== Vitis vinifera VIT_05s0094g01110 (ACT domain-containing protein) ==

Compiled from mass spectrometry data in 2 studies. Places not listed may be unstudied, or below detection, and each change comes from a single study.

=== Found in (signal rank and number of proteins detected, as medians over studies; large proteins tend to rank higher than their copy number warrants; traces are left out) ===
leaf [no. 690 of 2900 (1 study)]
leaf (Vitis vinifera with Grapevine red blotch virus) [no. 730 of 3000 (1 study)]
leaf petiole [no. 980 of 3900 (1 study)]
leaf petiole (Vitis vinifera with Grapevine red blotch virus) [no. 1000 of 4000 (1 study)]
berry skin [no. 570 of 940 (1 study)]
young leaf [no. 1200 of 2400 (1 study)]
young leaf (Vitis vinifera with Grapevine red blotch virus) [no. 1400 of 2400 (1 study)]